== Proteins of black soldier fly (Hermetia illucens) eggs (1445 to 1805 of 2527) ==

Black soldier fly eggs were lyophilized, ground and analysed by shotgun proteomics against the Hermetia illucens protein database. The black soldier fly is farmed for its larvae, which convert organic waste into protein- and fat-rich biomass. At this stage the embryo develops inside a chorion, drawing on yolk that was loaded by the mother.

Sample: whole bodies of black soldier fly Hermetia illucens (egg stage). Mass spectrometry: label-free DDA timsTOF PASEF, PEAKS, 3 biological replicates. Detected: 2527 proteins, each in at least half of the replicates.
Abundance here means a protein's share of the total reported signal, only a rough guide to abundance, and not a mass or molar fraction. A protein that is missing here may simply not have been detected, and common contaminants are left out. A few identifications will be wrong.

1445. XP_037905441.1, leucine-rich repeat-containing protein 59; 0.99 ppm
1446. XP_037924862.1, thioredoxin domain-containing protein 17-like; 0.99 ppm
1447. XP_037909738.1, interferon-related developmental regulator 2; 0.99 ppm
1448. XP_037923030.1, SWI/SNF complex subunit SMARCC2 isoform X2; 0.98 ppm
1449. XP_037918788.1, nucleoporin Nup35; 0.98 ppm
1450. XP_037906811.1, mitotic spindle assembly checkpoint protein MAD2A; 0.98 ppm
1451. XP_037925070.1, uncharacterized protein LOC119660521; 0.98 ppm
1452. XP_037909040.1, serine/threonine-protein phosphatase 6 regulatory subunit 3; 0.98 ppm
1453. XP_037904712.1, arginine kinase isoform X4; 0.98 ppm
1454. XP_037908403.1, vacuolar protein-sorting-associated protein 36; 0.98 ppm
1455. XP_037907334.1, ATP-dependent (S)-NAD(P)H-hydrate dehydratase; 0.98 ppm
1456. XP_037911228.1, putative oxidoreductase GLYR1 homolog; 0.97 ppm
1457. XP_037910481.1, '3''(2'') 5''-bisphosphate nucleotidase 1; 0.97 ppm
1458. XP_037903585.1, uncharacterized protein LOC119646959; 0.97 ppm
1459. XP_037908350.1, signal peptidase complex subunit 3; 0.97 ppm
1460. XP_037912301.1, RING finger protein 17-like isoform X2; 0.97 ppm, found in 2 of 3
1461. XP_037918330.1, general odorant-binding protein 99a-like; 0.96 ppm
1462. XP_037913058.1, E3 ubiquitin-protein transferase MAEA; 0.95 ppm
1463. XP_037905065.1, nudC domain-containing protein 3; 0.95 ppm
1464. XP_037902526.1, uncharacterized protein LOC119646215 isoform X2; 0.95 ppm, found in 2 of 3
1465. XP_037905025.1, uncharacterized protein LOC119647842; 0.94 ppm, found in 2 of 3
1466. XP_037903759.1, NADH dehydrogenase [ubiquinone] 1 subunit C2; 0.94 ppm
1467. XP_037903247.1, glutathione S-transferase 1-like; 0.94 ppm
1468. XP_037923933.1, protein arginine N-methyltransferase 1; 0.94 ppm
1469. XP_037908849.1, POC1 centriolar protein homolog isoform X2; 0.94 ppm
1470. XP_037926050.1, plasma membrane calcium-transporting ATPase 3 isoform X6; 0.93 ppm, found in 2 of 3
1471. XP_037904157.1, transport and Golgi organization protein 1; 0.93 ppm
1472. XP_037917307.1, DNA-directed RNA polymerase II subunit RPB3; 0.92 ppm
1473. XP_037920785.1, mucin-17 isoform X2; 0.92 ppm
1474. XP_037903241.1, probable nucleoporin Nup54; 0.92 ppm
1475. XP_037916351.1, telomere-associated protein RIF1; 0.92 ppm
1476. XP_037916088.1, glucose dehydrogenase; 0.92 ppm
1477. XP_037905506.1, ATP-citrate synthase isoform X2; 0.92 ppm, found in 2 of 3
1478. XP_037922963.1, dnaJ homolog subfamily C member 3; 0.92 ppm
1479. XP_037925954.1, protein argonaute-3; 0.92 ppm
1480. XP_037921219.1, nuclear envelope integral membrane protein 1; 0.91 ppm, found in 2 of 3
1481. XP_037917721.1, homeobox protein 5; 0.91 ppm
1482. XP_037912451.1, CDP-diacylglycerol--glycerol-3-phosphate 3-phosphatidyltransferase mitochondrial; 0.91 ppm
1483. XP_037910461.1, eukaryotic initiation factor 4A-III; 0.91 ppm
1484. XP_037913773.1, uncharacterized protein LOC119653244 isoform X2; 0.91 ppm
1485. XP_037911256.1, protein abnormal spindle; 0.9 ppm
1486. XP_037913549.1, insulin-like receptor isoform X2; 0.9 ppm
1487. XP_037917437.1, mitochondrial import inner membrane translocase subunit TIM50-C-like; 0.89 ppm
1488. XP_037925142.1, uncharacterized protein LOC119660565; 0.89 ppm
1489. XP_037916802.1, NADH dehydrogenase [ubiquinone] 1 beta subcomplex subunit 8 mitochondrial; 0.89 ppm
1490. XP_037904229.1, uncharacterized protein LOC119647416 isoform X2; 0.89 ppm
1491. XP_037905449.1, histone H1A sperm-like; 0.89 ppm
1492. XP_037913399.1, TELO2-interacting protein 1 homolog; 0.88 ppm
1493. XP_037912753.1, nucleoporin Ndc1; 0.88 ppm, found in 2 of 3
1494. XP_037921902.1, nuclear pore complex protein Nup153 isoform X5; 0.88 ppm, found in 2 of 3
1495. XP_037905613.1, uncharacterized protein LOC119648139; 0.87 ppm
1496. XP_037906607.1, activating transcription factor 7-interacting protein 1; 0.87 ppm
1497. XP_037922632.1, 'inosine-5''-monophosphate dehydrogenase-like; 0.87 ppm
1498. XP_037916145.1, influenza virus NS1A-binding protein homolog isoform X1; 0.87 ppm
1499. XP_037920804.1, farnesyl pyrophosphate synthase-like; 0.87 ppm
1500. XP_037903078.1, PITH domain-containing protein GA19395; 0.87 ppm
1501. XP_037920363.1, translocon-associated protein subunit alpha; 0.86 ppm
1502. XP_037905457.1, splicing factor 3B subunit 3; 0.86 ppm
1503. XP_037915729.1, uncharacterized protein LOC119654413; 0.86 ppm
1504. XP_037926161.1, NAD-dependent histone deacetylase sirtuin-1-like; 0.86 ppm
1505. XP_037910584.1, proteoglycan 4-like isoform X2; 0.86 ppm
1506. XP_037922151.1, maternal protein exuperantia; 0.86 ppm
1507. XP_037905742.1, zinc finger protein on ecdysone puffs; 0.85 ppm
1508. XP_037926956.1, cytoplasmic protein NCK1; 0.85 ppm
1509. XP_037920826.1, 28 kDa ribonucleoprotein chloroplastic; 0.85 ppm
1510. XP_037925273.1, DNA-directed RNA polymerase II subunit RPB1; 0.85 ppm
1511. XP_037924033.1, 'pyridoxine/pyridoxamine 5''-phosphate oxidase-like; 0.84 ppm
1512. XP_037920457.1, ras-related protein Rab-39B; 0.84 ppm
1513. XP_037919436.1, putative acyl-CoA-binding protein isoform X1; 0.84 ppm
1514. XP_037910367.1, CCR4-NOT transcription complex subunit 3 isoform X2; 0.84 ppm
1515. XP_037908474.1, nuclear pore complex protein Nup214; 0.84 ppm
1516. XP_037911416.1, ras-related protein Rab-14 isoform X2; 0.84 ppm, found in 2 of 3
1517. XP_037906373.1, protein Smaug; 0.84 ppm
1518. XP_037908074.1, FGFR1 oncogene partner 2 homolog; 0.84 ppm
1519. XP_037920139.1, phosphomannomutase-like; 0.82 ppm
1520. XP_037925162.1, protein anachronism isoform X2; 0.82 ppm
1521. XP_037917257.1, F-box protein SKIP2-like; 0.82 ppm
1522. XP_037921524.1, GPI transamidase component PIG-T; 0.81 ppm
1523. XP_037918597.1, serrate RNA effector molecule homolog isoform X1; 0.81 ppm
1524. XP_037913667.1, uncharacterized protein LOC119653185; 0.81 ppm, found in 2 of 3
1525. XP_037908504.1, gram-negative bacteria-binding protein 3-like; 0.81 ppm
1526. XP_037904287.1, Golgi apparatus protein 1 isoform X1; 0.81 ppm, found in 2 of 3
1527. XP_037907713.1, gram-negative bacteria-binding protein 3-like; 0.81 ppm
1528. XP_037907999.1, putative glycerol kinase 5; 0.81 ppm
1529. XP_037911421.1, sm-like protein LSM4; 0.81 ppm
1530. XP_037922885.1, actin-related protein 2/3 complex subunit 3; 0.8 ppm
1531. XP_037907787.1, copper chaperone for superoxide dismutase; 0.8 ppm
1532. XP_037924698.1, dynein light chain Tctex-type; 0.8 ppm
1533. XP_037918845.1, 39S ribosomal protein L37 mitochondrial; 0.8 ppm
1534. XP_037919223.1, serine/threonine-protein phosphatase 4 regulatory subunit 3; 0.79 ppm, found in 2 of 3
1535. XP_037916013.1, general odorant-binding protein 99a-like isoform X2; 0.79 ppm
1536. XP_037912903.1, polyribonucleotide nucleotidyltransferase 1 mitochondrial; 0.79 ppm
1537. XP_037904062.1, mitochondrial import receptor subunit TOM7 homolog; 0.79 ppm
1538. XP_037914096.1, cyclin-dependent kinase 7; 0.79 ppm
1539. XP_037908449.1, aldo-keto reductase family 1 member B1-like; 0.78 ppm
1540. XP_037913780.1, thioredoxin domain-containing protein 9; 0.78 ppm
1541. XP_037911273.1, protein valois; 0.78 ppm
1542. XP_037915297.1, 5-oxoprolinase; 0.78 ppm
1543. XP_037926024.1, DNA-directed RNA polymerase II subunit RPB11; 0.78 ppm
1544. XP_037926184.1, small nuclear ribonucleoprotein F; 0.77 ppm
1545. XP_037908440.1, tryptophan--tRNA ligase mitochondrial; 0.77 ppm
1546. XP_037910538.1, solute carrier family 12 member 9; 0.77 ppm
1547. XP_037924241.1, glyoxylate reductase/hydroxypyruvate reductase; 0.77 ppm
1548. XP_037906783.1, spermine synthase isoform X2; 0.77 ppm
1549. XP_037906695.1, E3 ubiquitin-protein ligase Bre1; 0.77 ppm
1550. XP_037910531.1, formylglycine-generating enzyme; 0.77 ppm
1551. XP_037922183.1, oxidation resistance protein 1 isoform X8; 0.76 ppm, found in 2 of 3
1552. XP_037906384.1, NADH dehydrogenase [ubiquinone] 1 alpha subcomplex subunit 5; 0.76 ppm, found in 2 of 3
1553. XP_037908654.1, mini-chromosome maintenance complex-binding protein; 0.76 ppm
1554. XP_037904033.1, stress-activated protein kinase JNK isoform X1; 0.76 ppm
1555. XP_037923341.1, zinc finger protein swm; 0.76 ppm
1556. XP_037913676.1, serine/threonine-protein phosphatase 2A 56 kDa regulatory subunit epsilon isoform; 0.76 ppm, found in 2 of 3
1557. XP_037915863.1, protein mago nashi; 0.76 ppm
1558. XP_037917451.1, serine/threonine-protein phosphatase 6 catalytic subunit; 0.75 ppm
1559. XP_037914109.1, clustered mitochondria protein homolog; 0.75 ppm
1560. XP_037919882.1, ADP-ribosylation factor-binding protein GGA1; 0.75 ppm
1561. XP_037924164.1, haloacid dehalogenase-like hydrolase domain-containing protein 2; 0.75 ppm
1562. XP_037927046.1, muskelin; 0.75 ppm
1563. XP_037916853.1, spondin-1 isoform X2; 0.75 ppm
1564. XP_037906344.1, replication factor C subunit 2; 0.75 ppm
1565. XP_037916006.1, putative GPI-anchor transamidase; 0.75 ppm
1566. XP_037923061.1, general vesicular transport factor p115; 0.74 ppm
1567. XP_037920112.1, gamma-tubulin complex component 3 isoform X2; 0.74 ppm
1568. XP_037911781.1, exosome component 10 isoform X1; 0.74 ppm
1569. XP_037915610.1, epidermal retinol dehydrogenase 2-like; 0.74 ppm
1570. XP_037913028.1, MKI67 FHA domain-interacting nucleolar phosphoprotein; 0.74 ppm
1571. XP_037908573.1, ejaculatory bulb-specific protein 3-like; 0.74 ppm
1572. XP_037916598.1, lamin-B receptor; 0.74 ppm
1573. XP_037916253.1, mRNA-decapping enzyme 1A; 0.74 ppm
1574. XP_037922929.1, 39S ribosomal protein L44 mitochondrial; 0.74 ppm
1575. XP_037910249.1, peroxisomal carnitine O-octanoyltransferase; 0.73 ppm
1576. XP_037905929.1, ER membrane protein complex subunit 10; 0.73 ppm
1577. XP_037913735.1, probable phospholipid-transporting ATPase IIA isoform X3; 0.73 ppm
1578. XP_037920448.1, UBX domain-containing protein 1; 0.73 ppm
1579. XP_037910059.1, sorting nexin-12; 0.72 ppm
1580. XP_037919014.1, AP-1 complex subunit gamma-1 isoform X4; 0.72 ppm, found in 2 of 3
1581. XP_037924531.1, replication factor C subunit 1; 0.72 ppm
1582. XP_037927009.1, ribonuclease Oy; 0.72 ppm
1583. XP_037913140.1, esterase E4-like; 0.72 ppm
1584. XP_037913137.1, RNA-binding protein cabeza isoform X1; 0.72 ppm, found in 2 of 3
1585. XP_037907007.1, peptidyl-prolyl cis-trans isomerase D isoform X1; 0.72 ppm, found in 2 of 3
1586. XP_037914521.1, cleft lip and palate transmembrane protein 1-like protein; 0.72 ppm
1587. XP_037924087.1, EF-hand domain-containing protein D2 homolog; 0.71 ppm
1588. XP_037914611.1, mitochondrial proton/calcium exchanger protein; 0.71 ppm
1589. XP_037915460.1, uncharacterized protein LOC119654265; 0.71 ppm
1590. XP_037923569.1, peptidyl-prolyl cis-trans isomerase NIMA-interacting 4; 0.71 ppm
1591. XP_037916375.1, rab proteins geranylgeranyltransferase component A; 0.71 ppm
1592. XP_037912929.1, synaptosomal-associated protein 25 isoform X2; 0.71 ppm
1593. XP_037916663.1, 28S ribosomal protein S30 mitochondrial; 0.71 ppm
1594. XP_037915640.1, protein DPCD; 0.7 ppm
1595. XP_037916720.1, esterase FE4-like isoform X2; 0.7 ppm
1596. XP_037911934.1, uncharacterized protein LOC119652068; 0.7 ppm, found in 2 of 3
1597. XP_037906912.1, cold shock domain-containing protein E1 isoform X3; 0.7 ppm
1598. XP_037926089.1, ADP-ribosylation factor 2; 0.7 ppm
1599. XP_037915919.1, nucleolar protein 58; 0.7 ppm
1600. XP_037924918.1, dnaJ homolog subfamily C member 7; 0.7 ppm
1601. XP_037910839.1, protein CutA homolog; 0.7 ppm
1602. XP_037919530.1, alanyl-tRNA editing protein Aarsd1-B; 0.7 ppm, found in 2 of 3
1603. XP_037915015.1, flap endonuclease 1; 0.69 ppm
1604. XP_037916185.1, small nuclear ribonucleoprotein Sm D3; 0.69 ppm
1605. XP_037915715.1, UPF0585 protein CG18661-like; 0.69 ppm, found in 2 of 3
1606. XP_037916796.1, RRP12-like protein; 0.69 ppm
1607. XP_037911636.1, eIF-2-alpha kinase GCN2 isoform X1; 0.69 ppm, found in 2 of 3
1608. XP_037905614.1, uncharacterized protein LOC119648140; 0.69 ppm, found in 2 of 3
1609. XP_037915629.1, ras-related protein Rab-21; 0.69 ppm
1610. XP_037912995.1, serine/threonine-protein kinase N isoform X6; 0.68 ppm
1611. XP_037902639.1, serine/threonine-protein kinase 3; 0.68 ppm
1612. XP_037925586.1, inositol polyphosphate 5-phosphatase OCRL; 0.68 ppm
1613. XP_037915420.1, U6 snRNA-associated Sm-like protein LSm8; 0.68 ppm
1614. XP_037906551.1, transmembrane protein 11 homolog mitochondrial isoform X2; 0.67 ppm, found in 2 of 3
1615. XP_037916557.1, septin-1; 0.67 ppm
1616. XP_037909735.1, 4F2 cell-surface antigen heavy chain isoform X5; 0.67 ppm
1617. XP_037910799.1, dolichol-phosphate mannosyltransferase subunit 1; 0.67 ppm
1618. XP_037918232.1, exopolyphosphatase PRUNE1; 0.67 ppm
1619. XP_037913857.1, uncharacterized protein LOC119653382; 0.66 ppm
1620. XP_037922251.1, uridine-cytidine kinase isoform X5; 0.66 ppm, found in 2 of 3
1621. XP_037916314.1, hexokinase type 2 isoform X3; 0.66 ppm, found in 2 of 3
1622. XP_037913070.1, protein CREG1-like; 0.66 ppm
1623. XP_037913967.1, beta-arrestin-1 isoform X2; 0.66 ppm
1624. XP_037915704.1, uncharacterized protein LOC119654395; 0.66 ppm
1625. XP_037914046.1, splicing factor U2AF 50 kDa subunit; 0.65 ppm
1626. XP_037907790.1, N-alpha-acetyltransferase 10; 0.65 ppm
1627. XP_037905339.1, receptor-type guanylate cyclase Gyc76C-like; 0.65 ppm
1628. XP_037913585.1, vitelline membrane protein Vm26Ab-like; 0.65 ppm
1629. XP_037916265.1, nucleoporin Nup37; 0.65 ppm
1630. XP_037918400.1, peroxisomal biogenesis factor 19; 0.65 ppm, found in 2 of 3
1631. XP_037905060.1, tyrosine-protein phosphatase non-receptor type 23 isoform X2; 0.65 ppm
1632. XP_037911632.1, heterogeneous nuclear ribonucleoprotein 87F; 0.65 ppm
1633. XP_037926639.1, ER membrane protein complex subunit 3; 0.65 ppm
1634. XP_037916960.1, RNA-binding protein 25 isoform X1; 0.65 ppm
1635. XP_037917940.1, cytoplasmic phosphatidylinositol transfer protein 1; 0.64 ppm
1636. XP_037911901.1, cullin-3; 0.64 ppm
1637. XP_037924603.1, DNA-directed RNA polymerase II subunit RPB2; 0.64 ppm
1638. XP_037908419.1, probable DNA mismatch repair protein Msh6 isoform X2; 0.64 ppm
1639. XP_037925712.1, uncharacterized protein LOC119660873; 0.64 ppm
1640. XP_037912772.1, 116 kDa U5 small nuclear ribonucleoprotein component; 0.64 ppm, found in 2 of 3
1641. XP_037904820.1, WD repeat-containing protein 47 isoform X1; 0.64 ppm
1642. XP_037910303.1, toll-interacting protein-like; 0.64 ppm
1643. XP_037912144.1, protein O-GlcNAcase; 0.64 ppm
1644. XP_037904806.1, tyrosine-protein kinase receptor torso-like; 0.64 ppm
1645. XP_037926471.1, probable peroxisomal acyl-coenzyme A oxidase 1; 0.64 ppm
1646. XP_037921313.1, glutathione hydrolase 1 proenzyme-like; 0.63 ppm
1647. XP_037902431.1, nucleoporin Nup188; 0.63 ppm, found in 2 of 3
1648. XP_037918740.1, exosome complex component RRP45; 0.63 ppm
1649. XP_037914963.1, transcription elongation factor SPT5; 0.62 ppm
1650. XP_037921951.1, proteasome activator complex subunit 4B-like isoform X2; 0.62 ppm, found in 2 of 3
1651. XP_037918549.1, protein kinase shaggy-like isoform X2; 0.62 ppm
1652. XP_037905383.1, probable leucine--tRNA ligase mitochondrial; 0.62 ppm
1653. XP_037920246.1, uncharacterized protein LOC119657420; 0.62 ppm
1654. XP_037910226.1, myosin light chain kinase smooth muscle-like isoform X2; 0.62 ppm
1655. XP_037906954.1, chymotrypsin-2-like; 0.62 ppm, found in 2 of 3
1656. XP_037911692.1, uncharacterized protein LOC119651929; 0.61 ppm, found in 2 of 3
1657. XP_037916617.1, UPF0587 protein GA18326; 0.61 ppm
1658. XP_037926265.1, uncharacterized protein LOC119661135 isoform X2; 0.61 ppm, found in 2 of 3
1659. XP_037914540.1, actin-related protein 10; 0.61 ppm
1660. XP_037905394.1, chromatin assembly factor 1 subunit B; 0.61 ppm
1661. XP_037923343.1, PI-actitoxin-Aeq3c-like; 0.61 ppm
1662. XP_037904692.1, type 1 phosphatidylinositol 4 5-bisphosphate 4-phosphatase isoform X4; 0.61 ppm
1663. XP_037922973.1, activating signal cointegrator 1 complex subunit 3; 0.6 ppm, found in 2 of 3
1664. XP_037909256.1, HMG box-containing protein 4 isoform X2; 0.6 ppm
1665. XP_037906829.1, cytochrome c oxidase assembly factor 3 mitochondrial; 0.6 ppm
1666. XP_037908337.1, probable small nuclear ribonucleoprotein E; 0.6 ppm
1667. XP_037910797.1, uncharacterized protein LOC119651329 isoform X1; 0.6 ppm
1668. XP_037919515.1, RING-box protein 1A; 0.6 ppm
1669. XP_037917397.1, tRNA (cytosine(34)-C(5))-methyltransferase; 0.59 ppm
1670. XP_037906543.1, UBX domain-containing protein 4; 0.59 ppm, found in 2 of 3
1671. XP_037918195.1, putative ATP-dependent RNA helicase TDRD12 isoform X1; 0.59 ppm, found in 2 of 3
1672. XP_037927010.1, protein PTCD3 homolog mitochondrial; 0.59 ppm
1673. XP_037923437.1, COP9 signalosome complex subunit 8; 0.59 ppm
1674. XP_037906338.1, nuclear receptor-binding factor 2; 0.59 ppm
1675. XP_037920680.1, protein ovarian tumor locus-like; 0.59 ppm
1676. XP_037905751.1, histone deacetylase HDAC1; 0.58 ppm
1677. XP_037908437.1, transmembrane protein 70 homolog mitochondrial; 0.58 ppm
1678. XP_037917903.1, torsin-like protein; 0.57 ppm
1679. XP_037914004.1, uncharacterized protein LOC119653464; 0.57 ppm
1680. XP_037920092.1, peptidoglycan-recognition protein SA-like; 0.57 ppm
1681. XP_037922386.1, hemolymph trypsin inhibitor B-like; 0.57 ppm
1682. XP_037911538.1, uncharacterized protein LOC119651820; 0.57 ppm
1683. XP_037902818.1, glucose-fructose oxidoreductase domain-containing protein 1; 0.56 ppm
1684. XP_037912938.1, cysteine-rich with EGF-like domain protein 2 isoform X1; 0.56 ppm
1685. XP_037910253.1, GTP:AMP phosphotransferase AK3 mitochondrial; 0.56 ppm
1686. XP_037924129.1, exosome complex exonuclease RRP44; 0.56 ppm
1687. XP_037926239.1, PI-stichotoxin-She2a-like; 0.56 ppm
1688. XP_037908743.1, E3 ubiquitin-protein ligase listerin; 0.56 ppm
1689. XP_037924207.1, jupiter microtubule associated homolog 1 isoform X2; 0.56 ppm
1690. XP_037923185.1, armadillo repeat-containing protein 6 homolog isoform X1; 0.56 ppm
1691. XP_037911332.1, probable salivary secreted peptide; 0.56 ppm, found in 2 of 3
1692. XP_037913472.1, histone RNA hairpin-binding protein; 0.56 ppm
1693. XP_037921112.1, NADH dehydrogenase [ubiquinone] 1 alpha subcomplex subunit 8; 0.55 ppm, found in 2 of 3
1694. XP_037919559.1, chloride intracellular channel exc-4 isoform X4; 0.55 ppm
1695. XP_037917648.1, DNA fragmentation factor subunit alpha-like isoform X2; 0.55 ppm
1696. XP_037906347.1, probable ATP-dependent RNA helicase DDX46; 0.55 ppm
1697. XP_037924163.1, dynein assembly factor 5 axonemal; 0.55 ppm, found in 2 of 3
1698. XP_037921171.1, pupal cuticle protein Edg-78E; 0.55 ppm
1699. XP_037909155.1, BAG family molecular chaperone regulator 2 isoform X1; 0.55 ppm, found in 2 of 3
1700. XP_037910403.1, ATP-dependent Clp protease proteolytic subunit; 0.55 ppm
1701. XP_037927204.1, N-alpha-acetyltransferase 35 NatC auxiliary subunit homolog isoform X1; 0.55 ppm, found in 2 of 3
1702. XP_037902919.1, partitioning defective 6 homolog gamma; 0.55 ppm
1703. XP_037916501.1, signal recognition particle receptor subunit alpha homolog; 0.55 ppm
1704. XP_037923225.1, E3 SUMO-protein ligase PIAS3 isoform X3; 0.55 ppm
1705. XP_037919234.1, gametocyte-specific factor 1 homolog; 0.55 ppm
1706. XP_037916638.1, putative uncharacterized protein DDB_G0271606; 0.54 ppm
1707. XP_037921314.1, transducin beta-like protein 2; 0.54 ppm, found in 2 of 3
1708. XP_037921095.1, NADH-quinone oxidoreductase subunit B 2; 0.54 ppm
1709. XP_037919608.1, protein obstructor-E; 0.54 ppm
1710. XP_037923949.1, CDK-activating kinase assembly factor MAT1; 0.54 ppm
1711. XP_037909764.1, interferon-inducible double-stranded RNA-dependent protein kinase activator A homolog isoform X1; 0.54 ppm
1712. XP_037922976.1, ubiquitin-like protein 4A; 0.54 ppm
1713. XP_037915005.1, intersectin-1 isoform X3; 0.54 ppm, found in 2 of 3
1714. XP_037927103.1, uncharacterized protein LOC119661720; 0.54 ppm
1715. XP_037916899.1, zinc transporter 9; 0.53 ppm
1716. XP_037914910.1, sarcolemmal membrane-associated protein; 0.53 ppm
1717. XP_037915527.1, galactosylgalactosylxylosylprotein 3-beta-glucuronosyltransferase I; 0.53 ppm
1718. XP_037913669.1, helicase SKI2W; 0.53 ppm, found in 2 of 3
1719. XP_037905165.1, mediator of RNA polymerase II transcription subunit 1-like; 0.53 ppm
1720. XP_037921039.1, isocitrate dehydrogenase; 0.53 ppm
1721. XP_037918965.1, proteoglycan 4-like; 0.53 ppm
1722. XP_037919783.1, E3 ubiquitin-protein ligase UBR1; 0.52 ppm
1723. XP_037918862.1, lateral signaling target protein 2 homolog; 0.52 ppm, found in 2 of 3
1724. XP_037923411.1, acylphosphatase-2-like; 0.52 ppm
1725. XP_037907698.1, trafficking protein particle complex subunit 3-like isoform X2; 0.52 ppm
1726. XP_037915320.1, serine/arginine-rich splicing factor 7-like; 0.52 ppm
1727. XP_037915175.1, acetyl-CoA carboxylase isoform X2; 0.51 ppm
1728. XP_037915734.1, UBX domain-containing protein 6; 0.51 ppm
1729. XP_037913889.1, probable methylmalonate-semialdehyde dehydrogenase [acylating] mitochondrial; 0.51 ppm
1730. XP_037922404.1, signal recognition particle subunit SRP72; 0.51 ppm
1731. XP_037915815.1, vacuolar protein-sorting-associated protein 25; 0.51 ppm, found in 2 of 3
1732. XP_037923893.1, peptidyl-prolyl cis-trans isomerase FKBP2; 0.51 ppm
1733. XP_037905967.1, poly(U)-specific endoribonuclease homolog; 0.51 ppm
1734. XP_037920687.1, methionine adenosyltransferase 2 subunit beta; 0.51 ppm
1735. XP_037922194.1, nuclear receptor coactivator 7 isoform X19; 0.51 ppm, found in 2 of 3
1736. XP_037905802.1, bifunctional coenzyme A synthase; 0.51 ppm
1737. XP_037904225.1, CCR4-NOT transcription complex subunit 7 isoform X2; 0.51 ppm, found in 2 of 3
1738. XP_037905703.1, N-acetylgalactosaminyltransferase 6-like isoform X2; 0.51 ppm
1739. XP_037918889.1, mitochondrial import inner membrane translocase subunit Tim9; 0.5 ppm
1740. XP_037916359.1, general odorant-binding protein 99a-like; 0.5 ppm
1741. XP_037919884.1, probable methylcrotonoyl-CoA carboxylase beta chain mitochondrial; 0.5 ppm
1742. XP_037909955.1, mitochondrial intermembrane space import and assembly protein 40-B; 0.49 ppm
1743. XP_037903215.1, protein FAM98B; 0.49 ppm
1744. XP_037923096.1, carnitine O-palmitoyltransferase 2 mitochondrial; 0.49 ppm, found in 2 of 3
1745. XP_037924504.1, dehydrogenase/reductase SDR family member 7; 0.49 ppm
1746. XP_037922879.1, nuclear pore glycoprotein p62 isoform X2; 0.49 ppm, found in 2 of 3
1747. XP_037915992.1, 6-phosphogluconolactonase; 0.49 ppm
1748. XP_037912765.1, RNA-splicing ligase RtcB homolog; 0.49 ppm
1749. XP_037910993.1, uncharacterized protein LOC119651459; 0.49 ppm
1750. XP_037926825.1, U5 small nuclear ribonucleoprotein 40 kDa protein; 0.49 ppm
1751. XP_037923493.1, dynactin subunit 6; 0.48 ppm
1752. XP_037914427.1, secretory carrier-associated membrane protein 3; 0.48 ppm
1753. XP_037911635.1, ATPase H(+)-transporting accessory protein 2; 0.48 ppm
1754. XP_037921772.1, DNA primase large subunit; 0.48 ppm
1755. XP_037919210.1, high mobility group protein DSP1 isoform X2; 0.48 ppm
1756. XP_037924280.1, interleukin enhancer-binding factor 2 homolog; 0.48 ppm
1757. XP_037915504.1, H/ACA ribonucleoprotein complex subunit 4; 0.48 ppm
1758. XP_037921437.1, frataxin homolog mitochondrial isoform X2; 0.48 ppm, found in 2 of 3
1759. XP_037909041.1, DCN1-like protein; 0.47 ppm
1760. XP_037909961.1, serine/threonine-protein kinase Tor; 0.47 ppm, found in 2 of 3
1761. XP_037907829.1, serine/threonine-protein kinase RIO1; 0.47 ppm
1762. XP_037909769.1, SUZ domain-containing protein 1 isoform X2; 0.47 ppm
1763. XP_037915848.1, deoxyribonuclease-2-beta; 0.47 ppm
1764. XP_037917688.1, arylsulfatase B; 0.47 ppm, found in 2 of 3
1765. XP_037918051.1, isocitrate dehydrogenase; 0.47 ppm
1766. XP_037907326.1, protein MON2 homolog isoform X2; 0.47 ppm, found in 2 of 3
1767. XP_037915790.1, 4-coumarate--CoA ligase 1; 0.47 ppm
1768. XP_037921146.1, CD109 antigen-like isoform X4; 0.46 ppm
1769. XP_037915422.1, lysosomal-associated transmembrane protein 4B isoform X2; 0.46 ppm
1770. XP_037914333.1, ubiquitin-conjugating enzyme E2 Q2 isoform X2; 0.46 ppm, found in 2 of 3
1771. XP_037906604.1, probable E3 ubiquitin-protein ligase HERC4 isoform X5; 0.46 ppm, found in 2 of 3
1772. XP_037916851.1, peptidyl-prolyl cis-trans isomerase E; 0.46 ppm
1773. XP_037904923.1, elongation of very long chain fatty acids protein 6; 0.46 ppm
1774. XP_037904514.1, nocturnin; 0.46 ppm
1775. XP_037916757.1, origin recognition complex subunit 6; 0.46 ppm
1776. XP_037912920.1, vacuolar-sorting protein SNF8; 0.46 ppm
1777. XP_037913887.1, probable methylmalonate-semialdehyde dehydrogenase [acylating] mitochondrial; 0.46 ppm
1778. XP_037907336.1, protein IWS1 homolog A-like; 0.45 ppm
1779. XP_037923302.1, 28S ribosomal protein S17 mitochondrial; 0.45 ppm
1780. XP_037918018.1, zinc finger CCCH domain-containing protein 15 homolog; 0.45 ppm
1781. XP_037919950.1, cytochrome c oxidase copper chaperone; 0.45 ppm
1782. XP_037916867.1, serine-rich adhesin for platelets; 0.45 ppm
1783. XP_037908749.1, cleavage and polyadenylation specificity factor subunit 6 isoform X4; 0.45 ppm
1784. XP_037910605.1, pyrroline-5-carboxylate reductase-like; 0.45 ppm
1785. XP_037910710.1, serine/threonine-protein kinase GL21140; 0.45 ppm
1786. XP_037926543.1, F-box-like/WD repeat-containing protein TBL1XR1; 0.45 ppm
1787. XP_037918064.1, mitochondrial import inner membrane translocase subunit Tim8; 0.45 ppm
1788. XP_037923353.1, MMS19 nucleotide excision repair protein homolog; 0.45 ppm, found in 2 of 3
1789. XP_037919381.1, pre-mRNA-processing factor 39; 0.45 ppm
1790. XP_037910311.1, protein timeless homolog; 0.45 ppm, found in 2 of 3
1791. XP_037923366.1, alpha-taxilin; 0.44 ppm
1792. XP_037921978.1, RNA helicase aquarius; 0.44 ppm
1793. XP_037921375.1, aly/REF export factor 2; 0.44 ppm
1794. XP_037927044.1, small integral membrane protein 12; 0.44 ppm
1795. XP_037912974.1, translation initiation factor IF-2 mitochondrial; 0.44 ppm, found in 2 of 3
1796. XP_037926211.1, UDP-glycosyltransferase UGT4-like; 0.44 ppm
1797. XP_037921188.1, splicing factor 3A subunit 3; 0.44 ppm
1798. XP_037908513.1, OCIA domain-containing protein 1 isoform X1; 0.44 ppm, found in 2 of 3
1799. XP_037921333.1, NF-kappa-B essential modulator; 0.44 ppm
1800. XP_037903244.1, U6 snRNA-associated Sm-like protein LSm7; 0.43 ppm
1801. XP_037905309.1, 2-oxoisovalerate dehydrogenase subunit beta mitochondrial; 0.43 ppm
1802. XP_037917676.1, mannose-1-phosphate guanyltransferase alpha; 0.43 ppm
1803. XP_037917845.1, maltase 2-like; 0.43 ppm
1804. XP_037924431.1, RNA polymerase II-associated protein 3; 0.43 ppm
1805. XP_037916611.1, general odorant-binding protein 99a-like; 0.43 ppm